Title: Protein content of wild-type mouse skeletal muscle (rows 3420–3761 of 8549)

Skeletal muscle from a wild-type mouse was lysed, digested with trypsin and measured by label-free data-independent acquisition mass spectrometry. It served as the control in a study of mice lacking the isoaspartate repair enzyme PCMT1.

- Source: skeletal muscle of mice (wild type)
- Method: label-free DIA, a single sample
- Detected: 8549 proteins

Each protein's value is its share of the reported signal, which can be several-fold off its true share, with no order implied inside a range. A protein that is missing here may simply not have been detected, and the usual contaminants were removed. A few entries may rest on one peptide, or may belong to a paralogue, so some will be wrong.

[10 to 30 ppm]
- Abcb10 (ATP-binding cassette sub-family B member 10, mitochondrial)
- Abcd1 (ATP-binding cassette sub-family D member 1)
- Abcd3 (ATP-binding cassette sub-family D member 3)
- Abcf3 (ATP-binding cassette sub-family F member 3)
- Abhd5 (1-acylglycerol-3-phosphate O-acyltransferase ABHD5)
- Acin1 (Apoptotic chromatin condensation inducer in the nucleus)
- Acox3 (Peroxisomal acyl-coenzyme A oxidase 3)
- Acp2 (Lysosomal acid phosphatase)
- Acsl3 (Fatty acid CoA ligase Acsl3)
- Adhfe1 (Hydroxyacid-oxoacid transhydrogenase, mitochondrial)
- Ag2 (Uncharacterized protein C11orf96 homolog)
- Ahsa2 (Activator of 90 kDa heat shock protein ATPase homolog 2)
- Aldh18a1 (Delta-1-pyrroline-5-carboxylate synthase)
- Alg9 (Alpha-1,2-mannosyltransferase ALG9)
- Alms1 (Centrosome-associated protein ALMS1)
- Ank2 (Ankyrin-2)
- Apcs (Serum amyloid P-component)
- Apob (Apolipoprotein B-100)
- Arfgef1 (Brefeldin A-inhibited guanine nucleotide-exchange protein 1)
- Armc10 (Armadillo repeat-containing protein 10)
- Asb11 (Ankyrin repeat and SOCS box protein 11)
- Asb12 (Ankyrin repeat and SOCS box protein 12)
- Asb5 (Ankyrin repeat and SOCS box protein 5)
- Asl (Argininosuccinate lyase)
- Atg101 (Autophagy-related protein 101)
- Babam1 (BRISC and BRCA1-A complex member 1)
- Bax (Apoptosis regulator BAX)
- Bbx (HMG box transcription factor BBX)
- Bcas3 (BCAS3 microtubule associated cell migration factor)
- Btnl9 (Butyrophilin-like protein 9)
- Bud13 (BUD13 homolog)
- C1orf50 (Uncharacterized protein C1orf50 homolog)
- C1qb (Complement C1q subcomponent subunit B)
- C4orf54 (Uncharacterized protein C4orf54 homolog)
- Cachd1 (VWFA and cache domain-containing protein 1)
- Casp8 (Caspase-8)
- Ccdc6 (Coiled-coil domain-containing protein 6)
- Ccdc69 (Coiled-coil domain-containing protein 69)
- Ccdc9 (Coiled-coil domain-containing protein 9)
- Cd300lg (CMRF35-like molecule 9)
- Cdc26 (Anaphase-promoting complex subunit CDC26)
- Cdkn1b (Cyclin-dependent kinase inhibitor 1B)
- Ces1e (Carboxylesterase 1E)
- Chtop (Chromatin target of PRMT1 protein)
- Cnep1r1 (Nuclear envelope phosphatase-regulatory subunit 1)
- Col12a1 (Collagen alpha-1(XII) chain)
- Commd1 (COMM domain-containing protein 1)
- Commd9 (COMM domain-containing protein 9)
- Cpq (Carboxypeptidase Q)
- Cpsf3 (Cleavage and polyadenylation specificity factor subunit 3)
- Crot (Peroxisomal carnitine O-octanoyltransferase)
- Cstf3 (Cleavage stimulation factor subunit 3)
- Ctif (CBP80/20-dependent translation initiation factor)
- Ctsf (Cathepsin F)
- Cyp20a1 (Cytochrome P450 20A1)
- Cystm1 (Cysteine-rich and transmembrane domain-containing protein 1)
- Dclk1 (Serine/threonine-protein kinase DCLK1)
- Ddi2 (Protein DDI1 homolog 2)
- Ddx46 (Probable ATP-dependent RNA helicase DDX46)
- Decr2 (Peroxisomal 2,4-dienoyl-CoA reductase [(3E)-enoyl-CoA-producing])
- Dennd4c (DENN domain-containing protein 4C)
- Derl2 (Derlin-2)
- Dhx29 (ATP-dependent RNA helicase DHX29)
- Dis3l2 (DIS3-like exonuclease 2)
- Dkc1 (H/ACA ribonucleoprotein complex subunit DKC1)
- Dlg5 (Disks large homolog 5)
- Dmac2l (ATP synthase subunit s, mitochondrial)
- Dnajc1 (DnaJ homolog subfamily C member 1)
- Dnajc25 (DnaJ homolog subfamily C member 25)
- Dnajc3 (DnaJ homolog subfamily C member 3)
- Dpm1 (Dolichol-phosphate mannosyltransferase subunit 1)
- Dst (Dystonin)
- Efemp1 (EGF-containing fibulin-like extracellular matrix protein 1)
- Ei24 (Etoposide-induced protein 2.4)
- Eif1a (Eukaryotic translation initiation factor 1A)
- Eif4e2 (Eukaryotic translation initiation factor 4E type 2)
- Eloa (Elongin-A)
- Eny2 (Transcription and mRNA export factor ENY2)
- Erlec1 (Endoplasmic reticulum lectin 1)
- Eva1a (Protein eva-1 homolog A)
- Exoc2 (Exocyst complex component 2)
- Exoc7 (Exocyst complex component 7)
- Exoc8 (Exocyst complex component 8)
- Exosc4 (Exosome complex component RRP41)
- F10 (Coagulation factor X)
- F12 (Coagulation factor XII)
- Fam107b (Protein FAM107B)
- Fam177a1 (Protein FAM177A1)
- Fam3c (Protein FAM3C)
- Fbln1 (Fibulin-1)
- Fhit (Bis(5'-adenosyl)-triphosphatase)
- Fkbp15 (FK506-binding protein 15)
- Fkbp7 (Peptidyl-prolyl cis-trans isomerase FKBP7)
- Fn3krp (Ketosamine-3-kinase)
- Frg1 (Protein FRG1)
- Fstl1 (Follistatin-related protein 1)
- Fundc1 (FUN14 domain-containing protein 1)
- Galnt2 (Polypeptide N-acetylgalactosaminyltransferase 2)
- Gbp2 (Guanylate-binding protein 2)
- Gclc (Glutamate--cysteine ligase catalytic subunit)
- Gda (Guanine deaminase)
- Ggt5 (Glutathione hydrolase 5 proenzyme)
- Gid8 (Glucose-induced degradation protein 8 homolog)
- Git2 (ARF GTPase-activating protein GIT2)
- Gk (Glycerol kinase)
- Glycam1 (Glycosylation-dependent cell adhesion molecule 1)
- Glyr1 (Cytokine-like nuclear factor N-PAC)
- Gm4952 (Glycine N-acyltransferase-like protein)
- Gnl3 (Guanine nucleotide-binding protein-like 3)
- Gnpnat1 (Glucosamine 6-phosphate N-acetyltransferase)
- Golga1 (Golgin subfamily A member 1)
- Golt1b (Vesicle transport protein GOT1B)
- Grk2 (Beta-adrenergic receptor kinase 1)
- Gstt2 (Glutathione S-transferase theta-2)
- Gvin1 (Interferon-induced very large GTPase 1)
- Hbb-bh1 (Hemoglobin subunit beta-H1)
- Hbs1l (HBS1-like protein)
- Heatr3 (HEAT repeat-containing protein 3)
- Hexb (Beta-hexosaminidase subunit beta)
- Hnrnph2 (Heterogeneous nuclear ribonucleoprotein H2)
- Hpcal1 (Hippocalcin-like protein 1)
- Hscb (Iron-sulfur cluster co-chaperone protein HscB)
- Htatip2 (Protein HTATIP2)
- Htatsf1 (17S U2 SnRNP complex component HTATSF1)
- Ica1 (Islet cell autoantigen 1)
- Ifi35 (Interferon-induced 35 kDa protein homolog)
- Igfbp7 (Insulin-like growth factor-binding protein 7)
- Ighm (Immunoglobulin heavy constant mu)
- Ilvbl (2-hydroxyacyl-CoA lyase 2)
- Immp1l (Mitochondrial inner membrane protease subunit 1)
- Inpp4b (Type II inositol 3,4-bisphosphate 4-phosphatase)
- Inpp5a (Inositol polyphosphate-5-phosphatase A)
- Insr (Insulin receptor)
- Ist1 (IST1 homolog)
- Itfg2 (KICSTOR complex protein ITFG2)
- Itga5 (Integrin alpha-5)
- Kct2 (Keratinocyte-associated transmembrane protein 2)
- KIAA0930 (Uncharacterized protein KIAA0930 homolog)
- Kiaa1210 (Acrosomal protein KIAA1210)
- Kif1b (Kinesin-like protein KIF1B)
- L2hgdh (L-2-hydroxyglutarate dehydrogenase, mitochondrial)
- L3hypdh (Trans-L-3-hydroxyproline dehydratase)
- Lamb2 (Laminin subunit beta-2)
- Lbh (Protein LBH)
- Lrrfip1 (Leucine-rich repeat flightless-interacting protein 1)
- Lyplal1 (Lysophospholipase-like protein 1)
- Malsu1 (Mitochondrial assembly of ribosomal large subunit protein 1)
- Man2b1 (Lysosomal alpha-mannosidase)
- Mapre2 (Microtubule-associated protein RP/EB family member 2)
- Mark3 (MAP/microtubule affinity-regulating kinase 3)
- Mars2 (Methionine--tRNA ligase, mitochondrial)
- Mcee (Methylmalonyl-CoA epimerase, mitochondrial)
- Mcm4 (DNA replication licensing factor MCM4)
- Mcrip2 (MAPK regulated corepressor interacting protein 2)
- Meaf6 (Chromatin modification-related protein MEAF6)
- Mecp2 (Methyl-CpG-binding protein 2)
- Med1 (Mediator of RNA polymerase II transcription subunit 1)
- Mest (Mesoderm-specific transcript protein)
- Mfap5 (Microfibrillar-associated protein 5)
- Mfsd3 (Major facilitator superfamily domain-containing protein 3)
- Mib1 (E3 ubiquitin-protein ligase MIB1)
- Mink1 (Misshapen-like kinase 1)
- Mmaa (Methylmalonic aciduria type A homolog, mitochondrial)
- Mmrn2 (Multimerin-2)
- Mocs3 (Adenylyltransferase and sulfurtransferase MOCS3)
- Mon2 (Protein MON2 homolog)
- Mrfap1 (MORF4 family-associated protein 1)
- Mrm3 (rRNA methyltransferase 3, mitochondrial)
- Mrpl45 (Large ribosomal subunit protein mL45)
- Mrps10 (Small ribosomal subunit protein uS10m)
- Mthfd1l (Monofunctional C1-tetrahydrofolate synthase, mitochondrial)
- Mtrex (Exosome RNA helicase MTR4)
- Mxra7 (Matrix-remodeling-associated protein 7)
- Naa35 (N-alpha-acetyltransferase 35, NatC auxiliary subunit)
- Nabp2 (SOSS complex subunit B1)
- Naga (Alpha-N-acetylgalactosaminidase)
- Ncam1 (Neural cell adhesion molecule 1)
- Ncbp1 (Nuclear cap-binding protein subunit 1)
- Ncoa5 (Nuclear receptor coactivator 5)
- Ndrg3 (Protein NDRG3)
- Nes (Nestin)
- Nfic (Nuclear factor 1 C-type)
- Nfkb1 (Nuclear factor NF-kappa-B p105 subunit)
- Nfx1 (Transcriptional repressor NF-X1)
- Ngly1 (Peptide-N(4)-(N-acetyl-beta-glucosaminyl)asparagine amidase)
- Nkrf (NF-kappa-B-repressing factor)
- Nmnat1 (Nicotinamide/nicotinic acid mononucleotide adenylyltransferase 1)
- Nmnat3 (Nicotinamide/nicotinic acid mononucleotide adenylyltransferase 3)
- Nom1 (Nucleolar MIF4G domain-containing protein 1)
- Npc1 (NPC intracellular cholesterol transporter 1)
- Nrip2 (Nuclear receptor-interacting protein 2)
- Nsdhl (Sterol-4-alpha-carboxylate 3-dehydrogenase, decarboxylating)
- Nt5c1a (Cytosolic 5'-nucleotidase 1A)
- Nudcd1 (NudC domain-containing protein 1)
- Nudcd2 (NudC domain-containing protein 2)
- Nudt16l1 (Tudor-interacting repair regulator protein)
- Nudt4 (Diphosphoinositol polyphosphate phosphohydrolase 2)
- Nudt5 (ADP-sugar pyrophosphatase)
- Nufip2 (FMR1-interacting protein NUFIP2)
- Nup210 (Nuclear pore membrane glycoprotein 210)
- Nup214 (Nuclear pore complex protein Nup214)
- Ogfr (Opioid growth factor receptor)
- Osgep (tRNA N6-adenosine threonylcarbamoyltransferase)
- Palm (Paralemmin-1)
- Parp1 (Poly [ADP-ribose] polymerase 1)
- Pbdc1 (Protein PBDC1)
- Pcmtd1 (Protein-L-isoaspartate O-methyltransferase domain-containing protein 1)
- Pdcd2l (Programmed cell death protein 2-like)
- Pdpk1 (3-phosphoinositide-dependent protein kinase 1)
- Pex11b (Peroxisomal membrane protein 11B)
- Pfkp (ATP-dependent 6-phosphofructokinase, platelet type)
- Pgap2 (Acyltransferase PGAP2)
- Pi16 (Peptidase inhibitor 16)
- Pkig (cAMP-dependent protein kinase inhibitor gamma)
- Plcd1 (1-phosphatidylinositol 4,5-bisphosphate phosphodiesterase delta-1)
- Plcg2 (1-phosphatidylinositol 4,5-bisphosphate phosphodiesterase gamma-2)
- Plekha2 (Pleckstrin homology domain-containing family A member 2)
- Plpp7 (Inactive phospholipid phosphatase 7)
- Plxdc2 (Plexin domain-containing protein 2)
- Plxnd1 (Plexin-D1)
- Poglut1 (Protein O-glucosyltransferase 1)
- Polr2c (DNA-directed RNA polymerase II subunit RPB3)
- Polr2i (DNA-directed RNA polymerase II subunit RPB9)
- Ppcs (Phosphopantothenate--cysteine ligase)
- Ppih (Peptidyl-prolyl cis-trans isomerase H)
- Ppil3 (Peptidyl-prolyl cis-trans isomerase-like 3)
- Ppp1r9b (Neurabin-2)
- Ppt2 (Lysosomal thioesterase PPT2)
- Prelid3b (PRELI domain containing protein 3B)
- Prkca (Protein kinase C alpha type)
- Prkra (Interferon-inducible double-stranded RNA-dependent protein kinase activator A)
- Prrc2c (Protein PRRC2C)
- Psmd10 (26S proteasome non-ATPase regulatory subunit 10)
- Psmf1 (Proteasome inhibitor PI31 subunit)
- Qsox1 (Sulfhydryl oxidase 1)
- Rab24 (Ras-related protein Rab-24)
- Rab29 (Ras-related protein Rab-7L1)
- Rab3d (Ras-related protein Rab-3D)
- Rab8b (Ras-related protein Rab-8B)
- Rabep1 (Rab GTPase-binding effector protein 1)
- Rabl3 (Rab-like protein 3)
- Rad21 (Double-strand-break repair protein rad21 homolog)
- Ranbp3 (Ran-binding protein 3)
- Rasa2 (Ras GTPase-activating protein 2)
- Rbms2 (RNA-binding motif, single-stranded-interacting protein 2)
- Rdh14 (Retinol dehydrogenase 14)
- Rela (Transcription factor p65)
- Rfc3 (Replication factor C subunit 3)
- Rftn1 (Raftlin)
- Rhbdl3 (Rhomboid-related protein 3)
- Rnps1 (RNA-binding protein with serine-rich domain 1)
- Rpa2 (Replication protein A 32 kDa subunit)
- Rpp40 (Ribonuclease P protein subunit p40)
- Rps6kb1 (Ribosomal protein S6 kinase beta-1)
- Rras2 (Ras-related protein R-Ras2)
- Runx3 (Runt-related transcription factor 3)
- Rxra (Retinoic acid receptor RXR-alpha)
- Ryr2 (Ryanodine receptor 2)
- Safb2 (Scaffold attachment factor B2)
- Sars2 (Serine--tRNA ligase, mitochondrial)
- Sbf1 (Myotubularin-related protein 5)
- Scamp3 (Secretory carrier-associated membrane protein 3)
- Scml4 (Sex comb on midleg-like protein 4)
- Sec16a (Protein transport protein Sec16A)
- Sec23b (Protein transport protein Sec23B)
- Sec24a (Protein transport protein Sec24A)
- Sephs2 (Selenide, water dikinase 2)
- Serinc1 (Serine incorporator 1)
- Serpina3n (Serine protease inhibitor A3N)
- Sh2b1 (SH2B adapter protein 1)
- Sh3bp1 (SH3 domain-binding protein 1)
- Sh3bp5 (SH3 domain-binding protein 5)
- Slc12a6 (Solute carrier family 12 member 6)
- Slc16a10 (Monocarboxylate transporter 10)
- Slc25a24 (Mitochondrial adenyl nucleotide antiporter SLC25A24)
- Slc33a1 (Acetyl-coenzyme A transporter 1)
- Slc38a4 (Sodium-coupled neutral amino acid transporter 4)
- Smarcd3 (SWI/SNF-related matrix-associated actin-dependent regulator of chromatin subfamily D member 3)
- Smndc1 (Survival of motor neuron-related-splicing factor 30)
- Sord (Sorbitol dehydrogenase)
- Sort1 (Sortilin)
- Sra1 (Steroid receptor RNA activator 1)
- Srgap2 (SLIT-ROBO Rho GTPase-activating protein 2)
- Srm (Spermidine synthase)
- Ssu72 (RNA polymerase II subunit A C-terminal domain phosphatase SSU72)
- Stambp (STAM-binding protein)
- Ston1 (Stonin-1)
- Stx16 (Syntaxin-16)
- Stx4 (Syntaxin-4)
- Sult2a1 (Sulfotransferase 2A1)
- Tacc2 (Transforming acidic coiled-coil-containing protein 2)
- Tamm41 (Phosphatidate cytidylyltransferase, mitochondrial)
- Tars2 (Threonine--tRNA ligase, mitochondrial)
- Tatdn1 (Deoxyribonuclease TATDN1)
- Tbcc (Tubulin-specific chaperone C)
- Tcea1 (Transcription elongation factor A protein 1)
- Tcof1 (Treacle protein)
- Terf2ip (Telomeric repeat-binding factor 2-interacting protein 1)
- Tes (Testin)
- Thap12 (52 kDa repressor of the inhibitor of the protein kinase)
- Thtpa (Thiamine-triphosphatase)
- Tigar (Fructose-2,6-bisphosphatase TIGAR)
- Timmdc1 (Complex I assembly factor TIMMDC1, mitochondrial)
- Tm6sf1 (Transmembrane 6 superfamily member 1)
- Tmem263 (Transmembrane protein 263)
- Tmem38b (Trimeric intracellular cation channel type B)
- Tmem87a (Transmembrane protein 87A)
- Tnik (Traf2 and NCK-interacting protein kinase)
- Tnk2 (Activated CDC42 kinase 1)
- Tomm7 (Mitochondrial import receptor subunit TOM7 homolog)
- Tor1b (Torsin-1B)
- Tpmt (Thiopurine S-methyltransferase)
- Trappc6b (Trafficking protein particle complex subunit 6B)
- Triobp (TRIO and F-actin-binding protein)
- Trir (Telomerase RNA component interacting RNase)
- Trp53i11 (Tumor protein p53-inducible protein 11)
- Tsc2 (Tuberin)
- Tspan4 (Tetraspanin-4)
- Tspan9 (Tetraspanin-9)
- Ttf2 (Transcription termination factor 2)
- Tubg1 (Tubulin gamma-1 chain)
- Uba5 (Ubiquitin-like modifier-activating enzyme 5)
- Ube2g2 (Ubiquitin-conjugating enzyme E2 G2)
- Uprt (Uracil phosphoribosyltransferase homolog)
- Uqcc5 (Ubiquinol-cytochrome c reductase complex assembly factor 5)
- Usp7 (Ubiquitin carboxyl-terminal hydrolase 7)
- Vac14 (Protein VAC14 homolog)
- Vldlr (Very low-density lipoprotein receptor)
- Vps11 (Vacuolar protein sorting-associated protein 11 homolog)
- Vps36 (Vacuolar protein-sorting-associated protein 36)
- Vps52 (Vacuolar protein sorting-associated protein 52 homolog)
- Vps53 (Vacuolar protein sorting-associated protein 53 homolog)
- Wdr26 (WD repeat-containing protein 26)
- Xlr5c (X-linked lymphocyte-regulated protein 5C)
- Xpo5 (Exportin-5)
- Xrcc5 (X-ray repair cross-complementing protein 5)
- Ythdc2 (3'-5' RNA helicase YTHDC2)
- Zc3hc1 (Zinc finger C3HC-type protein 1)
- Znf593 (Zinc finger protein 593)
- Znf622 (Cytoplasmic 60S subunit biogenesis factor ZNF622)
- Znf638 (Zinc finger protein 638)
- Zng1 (Zinc-regulated GTPase metalloprotein activator 1)